Triticum aestivum LOC123144386 – Aminopeptidase [A0A3B6PKK3]

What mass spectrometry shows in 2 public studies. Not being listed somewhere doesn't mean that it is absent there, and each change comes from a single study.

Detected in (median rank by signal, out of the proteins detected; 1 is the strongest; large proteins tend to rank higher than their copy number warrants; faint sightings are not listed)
- root: no. 240 of 6100 (1 study)
- leaf: no. 1500 of 4100 (1 study)

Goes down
- leaves of hydroponically grown wheat seedlings (cultivar Leningradskaya 6); drought (20% PEG-6000, 8 days) vs control: 1.4× (n=3)